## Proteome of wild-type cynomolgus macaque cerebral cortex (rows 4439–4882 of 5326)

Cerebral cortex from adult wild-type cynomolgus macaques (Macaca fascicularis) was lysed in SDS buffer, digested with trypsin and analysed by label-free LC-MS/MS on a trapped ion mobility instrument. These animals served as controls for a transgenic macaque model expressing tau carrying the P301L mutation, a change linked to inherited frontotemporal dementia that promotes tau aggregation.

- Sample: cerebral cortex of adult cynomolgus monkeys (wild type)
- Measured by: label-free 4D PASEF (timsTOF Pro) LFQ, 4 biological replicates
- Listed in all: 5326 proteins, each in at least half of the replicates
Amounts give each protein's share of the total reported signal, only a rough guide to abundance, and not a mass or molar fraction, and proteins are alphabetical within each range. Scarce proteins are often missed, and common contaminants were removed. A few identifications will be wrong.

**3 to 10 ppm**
Gene name	Protein
A0A2K5TZQ8	Tudor domain-containing protein
A0A2K5UMF7	Actin, cytoplasmic 1
A0A2K5WAU8	Rho-related GTP-binding protein RhoC
A0A2K5X0T4	Phospholipid scramblase
A0A7N9D738	Macaca fascicularis brain cDNA clone: QtrA-11088, similar to human splicing factor, arginine/serine-rich 15 (SFRS15), mRNA, RefSeq: NM_020706.1
A0A8J8Y3V8	Ribosomal protein S24/S35 mitochondrial conserved domain-containing protein
A0A8J8YG32	Macaca fascicularis brain cDNA clone: QflA-19362, similar to human COMM domain containing 10 (COMMD10), mRNA, RefSeq: NM_016144.2
ACAD11	Acyl-CoA dehydrogenase family member 11
AJAP1	Adherens junctions associated protein 1
ALG2	Alpha-1,3/1,6-mannosyltransferase ALG2
ALG5	dolichyl-phosphate beta-glucosyltransferase
ANKRD17	Ankyrin repeat domain 17
ASIC1	Acid sensing ion channel subunit 1
BAIAP3	BAI1 associated protein 3
C2	Complement C2
CASTOR2	Cytosolic arginine sensor for mTORC1 subunit 2
CAVIN2	Caveolae associated protein 2
CRHBP	Corticotropin-releasing factor-binding protein
CTNND2	Catenin delta 2
ECSIT	Evolutionarily conserved signaling intermediate in Toll pathway, mitochondrial
EGLN1	Egl-9 family hypoxia inducible factor 1
EGM_00639	UBX domain-containing protein
EGM_00891	Netrin-G1
EGM_01171	Ubiquitin-like domain-containing protein
EGM_01935	Putative aminopeptidase NPEPL1
EGM_04745	non-specific serine/threonine protein kinase
EGM_04950	PDZ domain-containing protein
EGM_04989	RING-type E3 ubiquitin transferase
EGM_07100	riboflavin kinase
EGM_07258	Tax interaction protein 1
EGM_07307	Testis cDNA clone: QtsA-10013, similar to human nucleoporin 88kDa (NUP88)
EGM_07617	E3 ubiquitin-protein ligase rififylin
EGM_07815	Dual specificity protein phosphatase 14
EGM_08954	Beta-Ala-His dipeptidase
EGM_10989	Selenoprotein T
EGM_12775	Protein kinase domain-containing protein
EGM_12806	MRH domain-containing protein
EGM_13972	Heme-binding protein 2
EGM_14174	Afadin
EGM_15057	Superkiller viralicidic activity 2-like 2
EGM_16036	Serine beta-lactamase-like protein LACTB, mitochondrial
EGM_16254	Large ribosomal subunit protein mL46
EGM_16812	Protein kinase domain-containing protein
EGM_17337	Inositol monophosphatase 3
EGM_17370	Hydroxyacid-oxoacid transhydrogenase, mitochondrial
EGM_18499	Mitochondrial ribosome-associated GTPase 1
EGM_18644	Interleukin-1 receptor accessory protein-like 1
EGM_19020	G-protein coupled receptor-associated sorting protein 2
EGM_19158	Cohesin subunit SA
EGM_19921	Transporter
EGM_20098	Protein FMC1 homolog
ERLIN1	Erlin
FCN3	Ficolin 3
FDX1	Ferredoxin 1
FXN	Frataxin, mitochondrial
G7PX40	Replication protein A 14 kDa subunit
GAB2	GRB2 associated binding protein 2
GALC	Galactocerebrosidase
GFM2	Ribosome-releasing factor 2, mitochondrial
GOLM2	Golgi membrane protein 2
GRAMD2B	GRAM domain containing 2B
HMGN5	High mobility group nucleosome binding domain 5
HTR1A	5-hydroxytryptamine receptor 1A
INPPL1	Phosphatidylinositol 3,4,5-trisphosphate 5-phosphatase 2
IPO11	Importin 11
MDP1	Magnesium dependent phosphatase 1
MROH1	Maestro heat like repeat family member 1
MRPL30	Large ribosomal subunit protein uL30m
MTUS2	Microtubule associated scaffold protein 2
MYL9	Myosin light chain 9
NDEL1	Nuclear distribution protein nudE-like 1
NUP35	Nucleoporin NUP53
P4HA1	Prolyl 4-hydroxylase subunit alpha 1
PDS5A	PDS5 cohesin associated factor A
PELP1	Proline, glutamate and leucine rich protein 1
PPP1R8	Protein phosphatase 1 regulatory subunit 8
PPTC7	Protein phosphatase
PSEN1	Presenilin-1
Q4R3E1	Testis cDNA clone: QtsA-17661, similar to human catenin (cadherin-associated protein), alpha 1, 102kDa(CTNNA1)
RHOQ	Ras homolog family member Q
RUFY2	RUN and FYVE domain containing 2
SBF2	SET binding factor 2
SCN1A	Sodium channel protein
SERINC5	Serine incorporator 5
SMG9	Nonsense-mediated mRNA decay factor SMG9
STRIP1	Striatin-interacting protein 1
TAX1BP1	Tax1 binding protein 1
THOP1	Thimet oligopeptidase 1
TMCC3	Transmembrane and coiled-coil domain family 3
UBE2J1	Ubiquitin conjugating enzyme E2 J1
UPF2	UPF2 regulator of nonsense mediated mRNA decay
WDR45	WD repeat domain 45
XIAP	X-linked inhibitor of apoptosis
ZNF512	Zinc finger protein 512

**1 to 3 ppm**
Gene	Description
A0A2K5TUA0	Ribulose-phosphate 3-epimerase
A0A2K5U2Y3	Ig-like domain-containing protein
A0A2K5UN07	Testis cDNA clone: QtsA-13483, similar to human cleavage stimulation factor, 3 pre-RNA, subunit 3,77kDa (CSTF3)
A0A2K5V8S5	Testis cDNA, clone: QtsA-18055, similar to human KIAA0971 protein (KIAA0971)
A0A2K5VTH4	NADP-dependent oxidoreductase domain-containing protein
A0A2K5VUJ8	Uncharacterized protein
A0A2K5W8W8	Brain cDNA, clone: QccE-18166, similar to human neural proliferation, differentiation and control, 1(NPDC1)
A0A2K5WDI9	Mitotic-spindle organizing protein 2B
A0A2K5WHL3	Tropomyosin alpha-3 chain
A0A2K5WIW1	Globin family profile domain-containing protein
A0A2K5WNL1	Arf-GAP with GTPase, ANK repeat and PH domain-containing protein 1
A0A2K5WUA0	Macaca fascicularis brain cDNA clone: QtrA-16691, similar to human ubiquitin specific protease 39 (USP39), mRNA, RefSeq: NM_006590.1
A0A2K5X083	HECT-type E3 ubiquitin transferase
A0A7N9CEX5	Tetraspanin
A0A7N9CJ84	PDZ domain-containing protein
A0A7N9DG08	Synaptogyrin
A0A8J8XUL6	Macaca fascicularis brain cDNA clone: QorA-14335, similar to human ribonuclease, RNase A family, 4 (RNASE4), transcriptvariant 2, mRNA, RefSeq: NM_002937.3
ABCF3	ATP binding cassette subfamily F member 3
ABL2	Tyrosine-protein kinase
ACE	Angiotensin-converting enzyme
ACTL6A	Actin-like protein 6A
ADCY8	Adenylate cyclase type 8
ADGRA1	Adhesion G protein-coupled receptor A1
ADGRB1	Adhesion G protein-coupled receptor B1
AHSG	Alpha-2-HS-glycoprotein
AKTIP	AKT-interacting protein
ALDH3A1	Aldehyde dehydrogenase
ANGEL2	Angel homolog 2
ANKS1A	Ankyrin repeat and sterile alpha motif domain containing 1A
ANO3	Anoctamin
AOC3	Amine oxidase
APOB	Apolipoprotein B
AQR	RNA helicase aquarius
ARHGEF1	Rho guanine nucleotide exchange factor 1
ARHGEF25	Rho guanine nucleotide exchange factor 25
ASAP3	ArfGAP with SH3 domain, ankyrin repeat and PH domain 3
ASPHD1	Aspartate beta-hydroxylase domain containing 1
BBS2	Bardet-Biedl syndrome 2 protein homolog
BICD1	BICD cargo adaptor 1
BIN3	Bridging integrator 3
BMERB1	BMERB domain containing 1
BNIP1	BCL2 interacting protein 1
BORCS5	BLOC-1-related complex subunit 5
BRWD1	Proteasome assembly chaperone 1
C11orf54	Chromosome 11 open reading frame 54
C4BPA	Complement component 4 binding protein alpha
CACNB2	Calcium voltage-gated channel auxiliary subunit beta 2
CBFB	Core-binding factor subunit beta
CDC37L1	Cell division cycle 37 like 1, HSP90 cochaperone
CDC42EP1	CDC42 effector protein 1
CDH20	Cadherin 20
CDR2L	Cerebellar degeneration related protein 2 like
CFB	C3/C5 convertase
CHI3L1	Chitinase 3 like 1
CLNS1A	Methylosome subunit pICln
COMMD4	COMM domain containing 4
COMMD7	COMM domain containing 7
CPSF3	Cleavage and polyadenylation specific factor 3
CRABP2	Cellular retinoic acid binding protein 2
CTBP2	C-terminal binding protein 2
CYTB	Cytochrome b
DAB2IP	DAB2 interacting protein
DAGLB	sn-1-specific diacylglycerol lipase
DDX23	RNA helicase
DEK	DEK proto-oncogene
DGAT1	O-acyltransferase
DGKA	Diacylglycerol kinase
DGKQ	Diacylglycerol kinase
DNAJC16	DnaJ homolog subfamily C member 16
DOHH	Deoxyhypusine hydroxylase
DPP8	Dipeptidyl peptidase 8
DRP2	Dystrophin related protein 2
DSTYK	Dual serine/threonine and tyrosine protein kinase
DTNBP1	Dystrobrevin binding protein 1
DUSP15	Dual specificity phosphatase 15
ECE1	Endothelin converting enzyme 1
EGM_00187	Solute carrier family 2, facilitated glucose transporter member 5
EGM_00316	Basement membrane-specific heparan sulfate proteoglycan core protein
EGM_00599	VOC domain-containing protein
EGM_00767	GPI-anchor transamidase
EGM_01354	SH3 domain-containing protein
EGM_02064	Alpha-tocopherol transfer protein-like protein
EGM_02821	Mannosyltransferase
EGM_03564	Plexin D1
EGM_03694	formyltetrahydrofolate dehydrogenase
EGM_03999	T-box domain-containing protein
EGM_04065	Mitogen-activated protein kinase kinase kinase 20
EGM_04599	HCLS1 binding protein 3
EGM_05565	Large ribosomal subunit protein uL16m
EGM_06014	Ribosomal protein S10 domain-containing protein
EGM_06040	Serpin domain-containing protein
EGM_06063	BTB domain-containing protein
EGM_06064	Ubiquitin carboxyl-terminal hydrolase
EGM_07120	Queuosine 5-phosphate N-glycosylase/hydrolase
EGM_07196	Intracellular hyaluronan-binding protein 4
EGM_07485	ATP12-like protein
EGM_08589	Citrate lyase subunit beta-like protein, mitochondrial
EGM_08653	CDC16-like protein
EGM_08795	Protein arginine N-methyltransferase 2
EGM_08990	DNA-directed RNA polymerase
EGM_09318	F-box and WD-40 domain-containing protein 9
EGM_09414	Trimeric intracellular cation channel type A
EGM_09893	PNMA-like protein 1
EGM_10664	Ubiquitin-activating enzyme E1 C-terminal domain-containing protein
EGM_11016	Phospholipid scramblase
EGM_11639	Nicotinate-nucleotide pyrophosphorylase [carboxylating]
EGM_11655	phosphorylase kinase
EGM_11832	F-box and leucine-rich repeat protein 8
EGM_12104	GDP-fucose protein O-fucosyltransferase 2
EGM_12192	Biotin--protein ligase
EGM_12321	Sorting nexin-8
EGM_12363	Protein kinase domain-containing protein
EGM_12404	DUF3456 domain-containing protein
EGM_12902	Potassium voltage-gated channel subfamily D member 2
EGM_13089	AIG1-type G domain-containing protein
EGM_13347	Histone H1a
EGM_13457	Tenascin-X
EGM_13487	RING-type E3 ubiquitin transferase
EGM_13798	Phosphoacetylglucosamine mutase
EGM_14080	RWD domain-containing protein
EGM_14156	Phosphodiesterase
EGM_14344	Na(+)/bile acid cotransporter 4
EGM_14345	ALL1-fused gene from chromosome 4p12 protein
EGM_14502	Mast/stem cell growth factor receptor
EGM_14553	Netrin receptor UNC5
EGM_14680	Heat shock 70 kDa protein 4L
EGM_14713	ELMO domain-containing protein
EGM_14840	CMP/dCMP-type deaminase domain-containing protein
EGM_14846	CDKN2A-interacting protein
EGM_15361	PDZ and LIM domain protein 4
EGM_15461	Monocyte differentiation antigen CD14
EGM_15538	Rho guanine nucleotide exchange factor 37
EGM_15741	Sequestosome-1
EGM_15886	Phospholipase A2
EGM_16821	Ergosterol biosynthetic protein 28
EGM_17139	Nucleoside diphosphate-linked moiety X motif 18
EGM_17221	Purine-rich element-binding protein gamma
EGM_17362	25-hydroxycholesterol 7-alpha-hydroxylase
EGM_17462	Receptor-interacting serine/threonine-protein kinase 2
EGM_17468	Phosphatidylinositol-4,5-bisphosphate 4-phosphatase
EGM_17605	Protein FAM91A1
EGM_17819	FERM domain-containing protein 4A
EGM_17870	Peptide-methionine (R)-S-oxide reductase
EGM_18002	Glutamate receptor
EGM_18283	JmjC domain-containing protein
EGM_18716	RNA-binding motif protein 10
EGM_19096	Angiomotin C-terminal domain-containing protein
EGM_19152	Glutamate receptor
EGM_19760	Non-histone chromosomal protein HMG-14
EGM_20101	3beta-hydroxysteroid 3-dehydrogenase
EGM_20421	Gamma-interferon-inducible protein IP-30
EGM_20443	Ig-like domain-containing protein
EGM_20943	Bifunctional lysine-specific demethylase and histidyl-hydroxylase
EGM_20996	RNA-binding protein 32
EGM_21196	Alpha-mannosidase
EHD4	EH domain containing 4
EIF2D	Eukaryotic translation initiation factor 2D
EIF4E3	Eukaryotic translation initiation factor 4E family member 3
ELAC2	Zinc phosphodiesterase ELAC protein 2
ELOVL5	Very long chain fatty acid elongase 5
ELP6	Elongator complex protein 6
EPG5	Ectopic P-granules 5 autophagy tethering factor
EPHA5	receptor protein-tyrosine kinase
EPN3	Spermatogenesis-associated protein 20
ERAP1	Aminopeptidase
ETNPPL	Ethanolamine-phosphate phospho-lyase
FA2H	Fatty acid 2-hydroxylase
FAM110B	Family with sequence similarity 110 member B
FAM234A	Family with sequence similarity 234 member A
FAT3	FAT atypical cadherin 3
FBXO7	F-box protein 7
FERMT3	FERM domain containing kindlin 3
FGFR1OP2	FGFR1 oncogene partner 2
FRS2	Fibroblast growth factor receptor substrate 2
FUT8	Alpha-(1,6)-fucosyltransferase
G7PBB8	Cleavage and polyadenylation specificity factor subunit 2
G7PMG2	VOC domain-containing protein
G8F4I7	Asc-type amino acid transporter 1
G8F5U5	Beta-glucuronidase
GABRA4	Gamma-aminobutyric acid type A receptor subunit alpha4
GABRA5	Gamma-aminobutyric acid type A receptor subunit alpha5
GAS2L1	Growth arrest specific 2 like 1
GCC2	GRIP and coiled-coil domain containing 2
GDPGP1	GDP-D-glucose phosphorylase 1
GEMIN5	Gem nuclear organelle associated protein 5
GJC3	Gap junction protein gamma 3
GLMN	Glomulin, FKBP associated protein
GLYCTK	Glycerate kinase
GMPR	GMP reductase
GNAL	G protein subunit alpha L
GOSR1	Golgi SNAP receptor complex member 1
GPC4	Glypican 4
GPC6	Glypican 6
GRIK2	Glutamate receptor ionotropic, kainate 2
GRIP1	Glutamate receptor interacting protein 1
GTF2B	Transcription initiation factor IIB
GTF2F2	General transcription factor IIF subunit 2
HARS2	histidine--tRNA ligase
HEPH	Hephaestin
HEXA	Beta-hexosaminidase
HOMER2	Homer scaffold protein 2
HOMER3	Homer scaffold protein 3
HSPB8	Heat shock protein beta-8
HTATSF1	HIV-1 Tat specific factor 1
I7GIT0	Macaca fascicularis brain cDNA clone: QflA-22366, similar to human A kinase (PRKA) anchor protein (gravin) 12 (AKAP12),transcript variant 2, mRNA, RefSeq: NM_144497.1
IGHMBP2	Immunoglobulin mu DNA binding protein 2
IGSF3	Immunoglobulin superfamily member 3
IK	IK cytokine
INPP4B	Type II inositol 3,4-bisphosphate 4-phosphatase
INPP5F	Inositol polyphosphate-5-phosphatase F
INSR	Tyrosine-protein kinase receptor
ITGA1	Integrin subunit alpha 1
ITIH4	Inter-alpha-trypsin inhibitor heavy chain 4
IVNS1ABP	Influenza virus NS1A binding protein
JAKMIP2	Janus kinase and microtubule interacting protein 2
KANK1	KN motif and ankyrin repeat domains 1
KANK4	KN motif and ankyrin repeat domains 4
KCNC2	Potassium voltage-gated channel subfamily C member 2
KIFC2	Kinesin-like protein
KSR2	non-specific serine/threonine protein kinase
L3HYPDH	trans-L-3-hydroxyproline dehydratase
LAMTOR1	Ragulator complex protein LAMTOR1
LPP	LIM domain containing preferred translocation partner in lipoma
LRRC4C	Leucine rich repeat containing 4C
LSM14A	LSM14A mRNA processing body assembly factor
LZTS1	Leucine zipper tumor suppressor 1
Mafa-A2	MHC class 1 protein
MBNL1	Muscleblind like splicing regulator 1
MBNL2	Muscleblind like splicing regulator 2
MCAT	Malonyl-CoA-acyl carrier protein transacylase
MCF2L	MCF.2 cell line derived transforming sequence like
MDGA2	MAM domain containing glycosylphosphatidylinositol anchor 2
MED14	Mediator complex subunit 14
MEMO1	Protein MEMO1
MIB2	RING-type E3 ubiquitin transferase
MICU1	Calcium uptake protein 1, mitochondrial
MINDY2	Ubiquitin carboxyl-terminal hydrolase
MKRN1	RING-type E3 ubiquitin transferase
MOAP1	Modulator of apoptosis 1
MT2	Metallothionein-2
MYOF	Myoferlin
NAA25	N-alpha-acetyltransferase 25, NatB auxiliary subunit
NAA35	N-alpha-acetyltransferase 35, NatC auxiliary subunit
NADSYN1	Glutamine-dependent NAD(+) synthetase
NAT10	RNA cytidine acetyltransferase
NDE1	NudE neurodevelopment protein 1
NES	Nestin
NETO1	CUB domain-containing protein
NFKB1	Nuclear factor NF-kappa-B p105 subunit
NFXL1	Nuclear transcription factor, X-box binding like 1
NHEJ1	Non-homologous end joining factor 1
NKIRAS2	Macaca fascicularis brain cDNA clone: QflA-21511, similar to human NFKB inhibitor interacting Ras-like protein 2 (NKIRAS2), mRNA, RefSeq: NM_017595.4
NRP2	Neuropilin
NSDHL	NAD(P) dependent steroid dehydrogenase-like
NUP153	Nucleoporin 153
NUP210	Nucleoporin 210
NUP37	Nucleoporin 37
NUP50	Nucleoporin 50
OGFOD3	2-oxoglutarate and iron dependent oxygenase domain containing 3
P2RY1	P2Y purinoceptor 1
PAAF1	Proteasomal ATPase associated factor 1
PAG1	Phosphoprotein membrane anchor with glycosphingolipid microdomains 1
PALLD	Palladin, cytoskeletal associated protein
PCID2	PCI domain-containing protein 2
PCIF1	Phosphorylated CTD interacting factor 1
PCM1	Pericentriolar material 1
PDGFRB	Platelet-derived growth factor receptor beta
PDLIM1	PDZ and LIM domain 1
PEAK1	Pseudopodium enriched atypical kinase 1
PF4	C-X-C motif chemokine
PHLDB1	Pleckstrin homology like domain family B member 1
PLXDC1	Plexin domain containing 1
POGLUT1	Protein O-glucosyltransferase 1
POLR1C	DNA-directed RNA polymerases I and III subunit RPAC1
POLR2I	DNA-directed RNA polymerase subunit
PPIE	Peptidyl-prolyl cis-trans isomerase E
PPP1R1C	Protein phosphatase 1 regulatory inhibitor subunit 1C
PREX2	Phosphatidylinositol-3,4,5-trisphosphate dependent Rac exchange factor 2
PRKCI	Protein kinase C iota type
PRKG1	cGMP-dependent protein kinase
PRMT7	Protein arginine N-methyltransferase
PRPF31	U4/U6 small nuclear ribonucleoprotein Prp31
PRPF4B	Serine/threonine-protein kinase PRP4 homolog
PTPMT1	Protein tyrosine phosphatase mitochondrial 1
PXK	PX domain containing serine/threonine kinase like
Q4R4J8	Brain cDNA, clone: QtrA-10238, similar to human peroxisomal long-chain acyl-coA thioesterase (ZAP128),mRNA, RefSeq: NM_006821.3
Q5ISN0	Potassium channel voltage-gated KQT-like subfamily member 2 protein
R3HDM2	R3H domain containing 2
RAF1	non-specific serine/threonine protein kinase
RAMAC	Macaca fascicularis brain cDNA clone: QflA-23911, similar to human chromosome 6 open reading frame 119 (C6orf119), mRNA, RefSeq: NM_031452.2
RASGRP2	RAS guanyl releasing protein 2
RASSF2	Ras association domain family member 2
RCAN2	Calcipressin-2
RCBTB1	RCC1 and BTB domain containing protein 1
REXO2	Macaca fascicularis brain cDNA clone: QflA-18631, similar to human small nuclease (DKFZP566E144), mRNA, RefSeq: NM_015523.1
RFXAP	Regulatory factor X associated protein
RGMA	Repulsive guidance molecule A
RIGI	Activating signal cointegrator 1 complex subunit 3
RMDN2	Regulator of microtubule dynamics protein 2
RNF40	E3 ubiquitin-protein ligase BRE1B
SATB2	DNA-binding protein SATB
SERAC1	Protein SERAC1
SFRP1	Secreted frizzled related protein 1
SH3PXD2A	SH3 and PX domains 2A
SLC12A9	Solute carrier family 12 member 9
SLC38A2	Solute carrier family 38 member 2
SLC8A3	Solute carrier family 8 member A3
SMOC1	SPARC related modular calcium binding 1
SMYD3	SET and MYND domain containing 3
SOX8	SRY-box transcription factor 8
SRRM1	Serine and arginine repetitive matrix 1
SSC5D	Scavenger receptor cysteine rich family member with 5 domains
STARD5	START domain-containing protein 5
STIM2	Stromal interaction molecule 2
STK4	non-specific serine/threonine protein kinase
SYBU	Syntabulin
SYNJ2	phosphoinositide 5-phosphatase
SYT17	Synaptotagmin-17
TACC2	Transforming acidic coiled-coil containing protein 2
TAMM41	Phosphatidate cytidylyltransferase, mitochondrial
TEX10	Testis expressed 10
TIAM1	TIAM Rac1 associated GEF 1
TIMM21	Mitochondrial import inner membrane translocase subunit Tim21
TLE1	TLE family member 1, transcriptional corepressor
TMEM11	Transmembrane protein 11
TMEM120B	Transmembrane protein 120B
TMEM126A	Transmembrane protein 126A
TMEM94	Transmembrane protein 94
TP53RK	non-specific serine/threonine protein kinase
TPP1	Tripeptidyl-peptidase 1
TRAFD1	TRAF-type zinc finger domain-containing protein 1
TRIP11	Thyroid hormone receptor interactor 11
TSC22D4	TSC22 domain family member 4
TSPYL5	TSPY like 5
TUBB4B	Tubulin beta chain
TUBB6	Tubulin beta chain
TUBGCP4	Gamma-tubulin complex component
TYMP	Thymidine phosphorylase
UBA52	Ubiquitin-ribosomal protein eL40 fusion protein
UBE2G2	Ubiquitin conjugating enzyme E2 G2
UBL5	Ubiquitin-like protein 5
USP12	Ubiquitin specific peptidase 12
VLDLR	Very low density lipoprotein receptor
VMP1	Vacuole membrane protein 1
VSTM2B	V-set and transmembrane domain containing 2B
WARS2	tryptophan--tRNA ligase
WDR6	WD repeat domain 6
YOD1	Ubiquitin thioesterase OTU
ZFAND2B	Zinc finger AN1-type containing 2B
ZFYVE27	Protrudin